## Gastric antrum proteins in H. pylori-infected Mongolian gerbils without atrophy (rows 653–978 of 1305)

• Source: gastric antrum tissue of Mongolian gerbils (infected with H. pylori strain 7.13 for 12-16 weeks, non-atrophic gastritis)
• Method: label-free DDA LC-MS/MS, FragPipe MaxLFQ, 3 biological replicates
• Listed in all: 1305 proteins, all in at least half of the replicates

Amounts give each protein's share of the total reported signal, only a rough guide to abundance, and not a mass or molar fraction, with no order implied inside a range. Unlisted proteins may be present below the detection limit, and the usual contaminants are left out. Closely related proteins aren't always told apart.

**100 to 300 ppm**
id,protein
Hnrnpf,Heterogeneous nuclear ribonucleoprotein F
XP_021505009.1,NADPH--cytochrome P450 reductase
XP_021506263.1,coatomer subunit alpha isoform X1
XP_021507811.1,"V-type proton ATPase subunit B, brain isoform"
XP_021512947.1,cytosol aminopeptidase
XP_021518266.1,acylamino-acid-releasing enzyme

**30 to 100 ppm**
gene_or_accession,protein,organism
Arf4,ADP-ribosylation factor 4,Mus musculus
Arl8b,ADP-ribosylation factor-like protein 8B,Rattus norvegicus
Dnaja1,DnaJ homolog subfamily A member 1,Mus musculus
Edf1,Endothelial differentiation-related factor 1,Rattus norvegicus
NP_001028857.2,histone deacetylase complex subunit SAP18,
NP_001096727.1,sorting nexin-12,
NP_001099310.2,ras-related protein Rab-5C,
NP_001099657.2,splicing factor 3B subunit 3,
NP_001119520.1,translation machinery-associated protein 7,
NP_001119739.1,CYFIP-related Rac1 interactor B,
NP_001181530.1,rho-related,
NP_001230981.1,guanine nucleotide-binding protein,
NP_077373.2,abl interactor 1,
Otub1,Ubiquitin thioesterase OTUB1,Rattus norvegicus
Prkca,Protein kinase C alpha type,Rattus norvegicus
Psmc4,26S proteasome regulatory subunit 6B,Mus musculus
Rab8a,Ras-related protein Rab-8A,Mus musculus
RAC1,Ras-related C3 botulinum toxin substrate 1,Canis lupus
Rala,Ras-related protein Ral-A,Mus musculus
RBM39,RNA-binding protein 39,Pongo abelii
Ruvbl1,RuvB-like 1,Mus musculus
SMC3,Structural maintenance of chromosomes protein 3,Pongo abelii
Tnpo1,Transportin-1,Mus musculus
XP_001159476.1,26S proteasome regulatory subunit 10B,
XP_003503689.1,heterogeneous nuclear ribonucleoprotein R isoform X2,
XP_005076004.1,26S proteasome non-ATPase regulatory subunit 3,
XP_005076622.1,F-actin-capping protein subunit alpha-1,
XP_005370422.1,dynamin-1-like protein isoform X12,
XP_006992688.1,ubiquitin-conjugating enzyme E2 variant 1,
XP_008826411.1,protein S100-A10,
XP_016021296.1,ras-related protein Rab-5B,
XP_021481890.1,aspartyl aminopeptidase isoform X1,
XP_021482434.1,microtubule-associated protein RP/EB family member 2,
XP_021482611.1,Golgi-associated plant pathogenesis-related protein 1,
XP_021482843.1,phosphoglucomutase-1 isoform X2,
XP_021482908.1,aminoacyl tRNA synthase complex-interacting multifunctional protein 1 isoform X2,
XP_021482984.1,apoptosis inhibitor 5 isoform X2,
XP_021483014.1,very-long-chain 3-oxoacyl-CoA reductase,
XP_021483157.1,ATP-citrate synthase,
XP_021483265.1,plasmalemma vesicle-associated protein,
XP_021483278.1,structural maintenance of chromosomes protein 1A,
XP_021483350.1,"collagen alpha-1(XI) chain, partial",
XP_021483364.1,serrate RNA effector molecule homolog isoform X1,
XP_021483449.1,eukaryotic translation initiation factor 4 gamma 2,
XP_021483645.1,"eukaryotic translation initiation factor 2 subunit 3, Y-linked",
XP_021483662.1,trans-Golgi network integral membrane protein 2-like,
XP_021483842.1,sulfotransferase family cytosolic 1B member 1,
XP_021483891.1,desmocollin-2,
XP_021483979.1,"utrophin-like, partial",
XP_021484051.1,cysteine and histidine-rich domain-containing protein 1,
XP_021484080.1,"voltage-dependent calcium channel subunit alpha-2/delta-1-like, partial",
XP_021484172.1,"desmoglein-2-like, partial",
XP_021484268.1,"magnesium transporter protein 1, partial",
XP_021484297.1,trifunctional purine biosynthetic protein adenosine-3,
XP_021484313.1,kinesin-1 heavy chain-like,
XP_021484371.1,protein RCC2,
XP_021484451.1,cytochrome b5,
XP_021484543.1,pancreatic alpha-amylase isoform X1,
XP_021484831.1,nucleophosmin,
XP_021484886.1,murinoglobulin-1-like,
XP_021485086.1,UMP-CMP kinase,
XP_021485177.1,heterogeneous nuclear ribonucleoprotein H2,
XP_021485317.1,proteasome subunit beta type-8,
XP_021485341.1,murinoglobulin-2-like,
XP_021485426.1,zinc transporter SLC39A7,
XP_021485672.1,LEM domain-containing protein 2,
XP_021486078.1,high mobility group protein B1,
XP_021486339.1,"kinesin-1 heavy chain-like, partial",
XP_021486361.1,"neuroblast differentiation-associated protein AHNAK-like, partial",
XP_021486547.1,fibulin-1 isoform X1,
XP_021486586.1,"2,4-dienoyl-CoA reductase, mitochondrial",
XP_021486594.1,unconventional myosin-Id,
XP_021486789.1,sorcin isoform X1,
XP_021487171.1,"arginine--tRNA ligase, cytoplasmic",
XP_021487475.1,malectin isoform X1,
XP_021487490.1,"short-chain specific acyl-CoA dehydrogenase, mitochondrial",
XP_021487507.1,"ATP synthase subunit gamma, mitochondrial isoform X1",
XP_021487517.1,inter-alpha-trypsin inhibitor heavy chain H2,
XP_021487568.1,vesicle-fusing ATPase,
XP_021487596.1,glycylpeptide N-tetradecanoyltransferase 1,
XP_021487671.1,translocation protein SEC62,
XP_021487916.1,cAMP-dependent protein kinase catalytic subunit alpha isoform X1,
XP_021487947.1,peroxiredoxin-2,
XP_021487952.1,dnaJ homolog subfamily B member 1,
XP_021488189.1,"probable D-lactate dehydrogenase, mitochondrial",
XP_021488199.1,"alanine--tRNA ligase, cytoplasmic",
XP_021488203.1,ATP-dependent RNA helicase DDX19A isoform X1,
XP_021488294.1,V-type proton ATPase subunit E 1,
XP_021488324.1,beta-2-syntrophin,
XP_021488368.1,drebrin-like protein isoform X1,
XP_021488472.1,NAD(P)H dehydrogenase [quinone] 1 isoform X1,
XP_021488478.1,"3-hydroxyisobutyrate dehydrogenase, mitochondrial",
XP_021488533.1,ATP-dependent RNA helicase A isoform X1,
XP_021488535.1,26S proteasome non-ATPase regulatory subunit 7,
XP_021488685.1,MICOS complex subunit MIC13,
XP_021488839.1,acyl-CoA dehydrogenase family member 10,
XP_021488844.1,endoplasmic reticulum resident protein 29,
XP_021488850.1,tyrosine-protein phosphatase non-receptor type 11 isoform X2,
XP_021488938.1,tight junction protein ZO-1 isoform X1,
XP_021489123.1,cathepsin D,
XP_021489281.1,pre-mRNA-processing-splicing factor 8,
XP_021489310.1,protein enabled homolog isoform X1,
XP_021489322.1,lamin-B receptor,
XP_021489573.1,myosin-14 isoform X1,
XP_021489609.1,aldehyde dehydrogenase family 16 member A1,
XP_021489718.1,ras-related protein R-Ras isoform X1,
XP_021489939.1,phosphatidylinositol transfer protein alpha isoform isoform X1,
XP_021489976.1,coiled-coil domain-containing protein 47,
XP_021490047.1,aldose 1-epimerase,
XP_021490289.1,fibrinogen gamma chain isoform X1,
XP_021490330.1,protein disulfide-isomerase A5,
XP_021490582.1,peptidyl-prolyl cis-trans isomerase FKBP11 isoform X1,
XP_021490757.1,glutaredoxin-3,
XP_021490888.1,inter-alpha-trypsin inhibitor heavy chain H1 isoform X2,
XP_021490902.1,protein kinase C delta type isoform X1,
XP_021491030.1,protein HID1,
XP_021491102.1,prolactin regulatory element-binding protein,
XP_021491207.1,glutathione peroxidase 2,
XP_021491312.1,ATP-binding cassette sub-family E member 1,
XP_021491398.1,sorting nexin-9,
XP_021491679.1,eukaryotic translation initiation factor 5B isoform X1,
XP_021491727.1,DNA damage-binding protein 1,
XP_021491746.1,ferritin heavy chain,
XP_021492230.1,"fatty acid-binding protein, heart",
XP_021492327.1,aminopeptidase B,
XP_021492436.1,eukaryotic translation initiation factor 3 subunit D,
XP_021492474.1,sorting nexin-5 isoform X2,
XP_021492486.1,protein transport protein Sec23B isoform X1,
XP_021492652.1,tyrosine-protein phosphatase non-receptor type 6 isoform X1,
XP_021492715.1,"tyrosine--tRNA ligase, cytoplasmic isoform X1",
XP_021492762.1,dnaJ homolog subfamily C member 3,
XP_021492983.1,septin-8 isoform X1,
XP_021493178.1,voltage-dependent anion-selective channel protein 2,
XP_021493582.1,exportin-2,
XP_021493584.1,probable ATP-dependent RNA helicase DDX6,
XP_021493765.1,NADH dehydrogenase [ubiquinone] 1 alpha subcomplex subunit 13,
XP_021493794.1,6-phosphogluconolactonase isoform X2,
XP_021493865.1,constitutive coactivator of PPAR-gamma-like protein 1,
XP_021494164.1,splicing factor 1 isoform X3,
XP_021494467.1,histone H1x,
XP_021494686.1,DNA-(apurinic or apyrimidinic site) lyase,
XP_021494794.1,drebrin isoform X1,
XP_021494852.1,centromere protein V,
XP_021495012.1,prothrombin,
XP_021495041.1,synaptosomal-associated protein 23 isoform X1,
XP_021495177.1,protein flightless-1 homolog isoform X1,
XP_021495435.1,apolipoprotein A-I,
XP_021495535.1,protein ABHD14B,
XP_021495572.1,erlin-2 isoform X1,
XP_021495807.1,polymeric immunoglobulin receptor,
XP_021495858.1,inactive tyrosine-protein kinase 7,
XP_021495914.1,STE20-like serine/threonine-protein kinase isoform X1,
XP_021496189.1,glutathione synthetase,
XP_021496496.1,"NADH dehydrogenase [ubiquinone] iron-sulfur protein 3, mitochondrial",
XP_021496940.1,"40S ribosomal protein S24, partial",
XP_021497071.1,"succinate-semialdehyde dehydrogenase, mitochondrial",
XP_021497124.1,lipolysis-stimulated lipoprotein receptor isoform X1,
XP_021497159.1,sialic acid synthase,
XP_021497413.1,SUMO-activating enzyme subunit 2 isoform X1,
XP_021497690.1,puromycin-sensitive aminopeptidase,
XP_021497799.1,creatine kinase M-type,
XP_021497846.1,vasodilator-stimulated phosphoprotein isoform X2,
XP_021498383.1,"lipoamide acyltransferase component of branched-chain alpha-keto acid dehydrogenase complex, mitochondrial",
XP_021498494.1,adenylyl cyclase-associated protein 2 isoform X1,
XP_021498719.1,serum deprivation-response protein,
XP_021498744.1,membrane-associated progesterone receptor component 2,
XP_021498843.1,NADH-cytochrome b5 reductase 3,
XP_021498881.1,polypeptide N-acetylgalactosaminyltransferase 4,
XP_021499249.1,ribosomal protein S6 kinase alpha-1 isoform X1,
XP_021499463.1,sodium/hydrogen exchanger 1,
XP_021499548.1,arfaptin-1 isoform X1,
XP_021499669.1,syntaxin-12,
XP_021499719.1,phosphatidylinositol-binding clathrin assembly protein isoform X1,
XP_021499900.1,sorting nexin-1,
XP_021500024.1,DNA topoisomerase 1,
XP_021500105.1,"propionyl-CoA carboxylase alpha chain, mitochondrial isoform X1",
XP_021500362.1,vacuolar protein sorting-associated protein 35,
XP_021500366.1,dnaJ homolog subfamily A member 2,
XP_021500406.1,muscleblind-like protein 2 isoform X1,
XP_021500440.1,glycerol-3-phosphate phosphatase,
XP_021500763.1,sorbitol dehydrogenase,
XP_021500776.1,nucleolar protein 56,
XP_021500777.1,isocitrate dehydrogenase,
XP_021501442.1,protein transport protein Sec23A,
XP_021501594.1,beta-sarcoglycan,
XP_021501785.1,heterogeneous nuclear ribonucleoprotein D0 isoform X1,
XP_021501886.1,cell cycle exit and neuronal differentiation protein 1,
XP_021501889.1,ribonuclease inhibitor isoform X1,
XP_021501898.1,epidermal growth factor receptor kinase substrate 8-like protein 2,
XP_021502206.1,,
XP_021502351.1,elastin isoform X1,
XP_021502366.1,neutrophil cytosol factor 1,
XP_021502527.1,LIM and SH3 domain protein 1,
XP_021502791.1,junctional adhesion molecule A,
XP_021503007.1,"pyruvate dehydrogenase E1 component subunit beta, mitochondrial",
XP_021503253.1,lysine--tRNA ligase isoform X2,
XP_021503503.1,NADH dehydrogenase [ubiquinone] 1 alpha subcomplex subunit 12,
XP_021503691.1,villin-like protein isoform X1,
XP_021503722.1,"3-ketoacyl-CoA thiolase B, peroxisomal-like",
XP_021503900.1,transcriptional activator protein Pur-beta,
XP_021504123.1,prolyl endopeptidase,
XP_021504201.1,neural cell adhesion molecule 1,
XP_021504449.1,cytosolic non-specific dipeptidase,
XP_021504481.1,E3 ubiquitin/ISG15 ligase TRIM25 isoform X1,
XP_021504614.1,programmed cell death protein 4,
XP_021504630.1,tight junction protein ZO-2 isoform X1,
XP_021504951.1,"3-hydroxyisobutyryl-CoA hydrolase, mitochondrial",
XP_021505046.1,"threonine--tRNA ligase, cytoplasmic",
XP_021505299.1,dnaJ homolog subfamily B member 4,
XP_021505405.1,26S proteasome non-ATPase regulatory subunit 1,
XP_021505408.1,nucleolin,
XP_021505571.1,lysosome membrane protein 2,
XP_021505838.1,"hydroxymethylglutaryl-CoA synthase, cytoplasmic",
XP_021505945.1,dipeptidyl peptidase 3,
XP_021505986.1,dehydrogenase/reductase SDR family member 4,
XP_021506014.1,proteasome activator complex subunit 1,
XP_021506042.1,proteasome activator complex subunit 2 isoform X1,
XP_021506088.1,CD2-associated protein,
XP_021506518.1,kinectin,
XP_021506833.1,phosphatidate cytidylyltransferase 2,
XP_021506983.1,diffuse panbronchiolitis critical region protein 1,
XP_021507099.1,clathrin interactor 1 isoform X3,
XP_021507246.1,"LETM1 and EF-hand domain-containing protein 1, mitochondrial",
XP_021507337.1,mitochondrial 2-oxoglutarate/malate carrier protein,
XP_021507384.1,"histidine--tRNA ligase, cytoplasmic",
XP_021507467.1,prostaglandin reductase 1,
XP_021507682.1,stromal interaction molecule 1 isoform X1,
XP_021507709.1,nuclear mitotic apparatus protein 1,
XP_021507764.1,integrin alpha-5,
XP_021507864.1,gamma-adducin isoform X1,
XP_021507968.1,protein NDRG2 isoform X1,
XP_021507979.1,FACT complex subunit SPT16,
XP_021508078.1,vacuolar protein sorting-associated protein 4B,
XP_021508100.1,SUN domain-containing protein 2 isoform X1,
XP_021508128.1,eukaryotic translation initiation factor 3 subunit,
XP_021508306.1,cytoplasmic FMR1-interacting protein 1 isoform X1,
XP_021508430.1,huntingtin-interacting protein 1-related protein,
XP_021508456.1,"leucine-rich PPR motif-containing protein, mitochondrial",
XP_021509282.1,peptidyl-prolyl cis-trans isomerase D,
XP_021509457.1,F-actin-capping protein subunit alpha-2,
XP_021509924.1,secretory carrier-associated membrane protein 1,
XP_021509954.1,heterogeneous nuclear ribonucleoprotein A0,
XP_021509964.1,kinesin-like protein KIF13B,
XP_021510005.1,UTP--glucose-1-phosphate uridylyltransferase isoform X1,
XP_021510224.1,laminin subunit alpha-2,
XP_021510286.1,sarcoplasmic/endoplasmic reticulum calcium ATPase 3,
XP_021510351.1,lactotransferrin,
XP_021510392.1,dynactin subunit 1-like isoform X5,
XP_021510473.1,proliferation-associated protein 2G4,
XP_021510600.1,poly,
XP_021510879.1,leucine-rich repeat-containing protein 47,
XP_021511017.1,cytoplasmic dynein 1 light intermediate chain 2,
XP_021511107.1,SEC23-interacting protein,
XP_021511494.1,"ATP-dependent 6-phosphofructokinase, muscle type",
XP_021511514.1,"tenascin-X-like, partial",
XP_021511576.1,complement factor B,
XP_021512120.1,glutathione S-transferase alpha-4,
XP_021512128.1,aflatoxin B1 aldehyde reductase member 2,
XP_021512150.1,peroxiredoxin-6,
XP_021512176.1,N-acylneuraminate cytidylyltransferase,
XP_021512301.1,ferritin light chain,
XP_021512463.1,"V-type proton ATPase catalytic subunit A, partial",
XP_021512762.1,U5 small nuclear ribonucleoprotein 200 kDa helicase,
XP_021512891.1,peptidyl-prolyl cis-trans isomerase FKBP3,
XP_021513009.1,protein phosphatase 1 regulatory subunit 12C isoform X1,
XP_021513038.1,myb-binding protein 1A,
XP_021513092.1,proteasome subunit beta type-1,
XP_021513110.1,disintegrin and metalloproteinase domain-containing protein 10,
XP_021513447.1,valacyclovir hydrolase,
XP_021513479.1,melanoma inhibitory activity protein 3 isoform X1,
XP_021513702.1,endophilin-B1 isoform X1,
XP_021513718.1,prolow-density lipoprotein receptor-related protein 1,
XP_021513849.1,NADH dehydrogenase [ubiquinone] 1 beta subcomplex subunit 6,
XP_021514110.1,carbonic anhydrase 9,
XP_021514199.1,protein LYRIC isoform X2,
XP_021514313.1,"dihydrolipoyllysine-residue acetyltransferase component of pyruvate dehydrogenase complex, mitochondrial",
XP_021514417.1,plakophilin-2 isoform X1,
XP_021514453.1,"ATP synthase F(0) complex subunit B1, mitochondrial",
XP_021514743.1,"utrophin-like, partial",
XP_021514966.1,,
XP_021515357.1,transmembrane emp24 domain-containing protein 9,
XP_021515377.1,"beta-1-syntrophin, partial",
XP_021515524.1,NEDD8-conjugating enzyme Ubc12,
XP_021515758.1,isocitrate dehydrogenase,
XP_021515794.1,GDP-L-fucose synthase,
XP_021515807.1,"succinyl-CoA:3-ketoacid coenzyme A transferase 1, mitochondrial, partial",
XP_021515822.1,integrin alpha-7 isoform X1,
XP_021515975.1,adenylate kinase isoenzyme 1,
XP_021515993.1,utrophin,
XP_021516075.1,calcyclin-binding protein,
XP_021516098.1,torsin-1A-interacting protein 1 isoform X1,
XP_021516111.1,T-cell-specific guanine nucleotide triphosphate-binding protein 1-like,
XP_021516380.1,"glycogen phosphorylase, brain form",
XP_021516402.1,junction plakoglobin,
XP_021516415.1,peptidyl-prolyl cis-trans isomerase FKBP4-like,
XP_021516474.1,twinfilin-1,
XP_021516485.1,interferon-inducible,
XP_021516523.1,glutamine--fructose-6-phosphate aminotransferase [isomerizing] 1 isoform X1,
XP_021516808.1,"carnitine O-palmitoyltransferase 2, mitochondrial",
XP_021516956.1,eukaryotic translation initiation factor 3 subunit H,
XP_021517027.1,"single-stranded DNA-binding protein, mitochondrial",
XP_021517416.1,"delta-sarcoglycan, partial",
XP_021517525.1,NAD(P)H-hydrate epimerase,
XP_021517569.1,GTPase IMAP family member 4-like,
XP_021518265.1,cytochrome b-245 heavy chain,
XP_021518307.1,omega-amidase NIT2-like,
XP_021518308.1,mitochondrial import receptor subunit TOM70,
XP_021518319.1,dystroglycan,
XP_021518326.1,membrane-associated progesterone receptor component 1,
XP_021518616.1,carboxylesterase 1C-like,
XP_021518623.1,glutamine--tRNA ligase,
XP_021518797.1,oxysterol-binding protein 1,
XP_021518807.1,eukaryotic translation initiation factor 2 subunit 2 isoform X1,
XP_021519107.1,"acetyl-coenzyme A synthetase 2-like, mitochondrial",
XP_021519395.1,sorting nexin-2,
XP_021519664.1,"28S ribosomal protein S36, mitochondrial",
XP_021519855.1,DCC-interacting protein 13-alpha,
XP_021520029.1,actin-related protein 2/3 complex subunit 2,
XP_021520073.1,dihydropteridine reductase,
YP_008994658.1,cytochrome c oxidase subunit II,